# Ixodes ricinus V5II49 (Putative cytochrome c oxidase subunit vib isoform 1)

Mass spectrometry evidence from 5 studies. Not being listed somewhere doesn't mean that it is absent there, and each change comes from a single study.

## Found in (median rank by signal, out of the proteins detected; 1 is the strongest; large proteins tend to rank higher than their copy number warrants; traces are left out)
* eggs — rank 78 of 210 (1 study)
* midgut — rank 210 of 810 (4 studies, 62 to 330)

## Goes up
* two days of feeding vs unfed — midgut of Ixodes ricinus nymphs — 2.2× (n=3)
* 3 days of feeding vs unfed — midgut of adult female Ixodes ricinus ticks — 2.2× (n=3)
* 6 days after detachment vs unfed — midgut of adult female Ixodes ricinus ticks — 2.2× (n=3)